## OsJ_02893 (chitinase) in Oryza sativa

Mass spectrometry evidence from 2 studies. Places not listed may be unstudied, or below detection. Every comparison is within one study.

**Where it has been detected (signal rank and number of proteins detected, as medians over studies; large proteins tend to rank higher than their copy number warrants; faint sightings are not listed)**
• leaf  rank 1200 of 7700 (2 studies, 330 to 2100)
• seed  rank 3600 of 6000 (1 study)

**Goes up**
• leaves of two-week-old hydroponically grown rice plants | 150 mM NaCl (12 h) vs untreated | 2.1× (n=3)

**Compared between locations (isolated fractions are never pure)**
• Oryza sativa | seed vs leaf | 16× lower (n=3)